## PI 18:0_22:4;O

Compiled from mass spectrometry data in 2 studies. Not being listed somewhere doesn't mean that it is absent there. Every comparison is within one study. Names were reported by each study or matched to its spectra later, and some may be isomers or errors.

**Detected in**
- MDA-MB-231 cells (Homo sapiens): 1 study

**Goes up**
- human MDA-MB-231 breast cancer cells | 1 µM RSL3 vs DMSO, 2 h | 2x (n=5)
- human MDA-MB-231 breast cancer cells | 10 µM RSL3 vs DMSO, 2 h | 2.2x (n=6)
- human MDA-MB-231 breast cancer cells | 1 µM RSL3 (2 h) vs DMSO | 2.6x (n=6)
- human MDA-MB-231 breast cancer cells | 1 µM compound 1 (2 h) vs DMSO | 3.5x (n=3)
- human MDA-MB-231 breast cancer cells | 3 µM compound 1 (2 h) vs DMSO | 4.3x (n=3)
- human MDA-MB-231 breast cancer cells | 10 µM compound 1 (2 h) vs DMSO | 5.4x (n=3); this study has 3 more such comparisons

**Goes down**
- human MDA-MB-231 breast cancer cells | Zeb1 knockdown vs control shRNA, DMSO, 2 h | 6.5x (n=3)
- human MDA-MB-231 breast cancer cells | Zeb1 knockdown vs control shRNA, 1 µM RSL3, 2 h | 13x (n=3)
- human MDA-MB-231 breast cancer cells | RSL3 plus ferrostatin-1 vs RSL3 alone, 1 µM RSL3 for 2 h | 2.9x (n=3)